Uncharacterized protein (CNTRL) in Gallus gallus

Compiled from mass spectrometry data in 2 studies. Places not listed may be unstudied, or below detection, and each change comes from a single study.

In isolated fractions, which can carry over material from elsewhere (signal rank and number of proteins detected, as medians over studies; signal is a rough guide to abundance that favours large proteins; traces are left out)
  DT40 cells, chromatin	no. 1000 of 4200 (1 study)

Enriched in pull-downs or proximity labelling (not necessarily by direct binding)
  anti-GFP pull-down of PCM1-GFP vs IgG control pull-down [pull-downs of centriolar satellites from sucrose gradient fractions of chicken DT40 cells expressing PCM1-GFP]: 87-fold (n=5)
  anti-GFP pull-down of PCM1-GFP vs IgG control pull-down, in STIL knockout cells [pull-downs of centriolar satellites from sucrose gradient fractions of chicken STIL knockout DT40 cells expressing PCM1-GFP]: 170-fold (n=4)
  anti-GFP pull-down of PCM1-GFP vs IgG control pull-down, in CEP152 knockout cells [pull-downs of centriolar satellites from sucrose gradient fractions of chicken CEP152 knockout DT40 cells expressing PCM1-GFP]: 100-fold (n=3)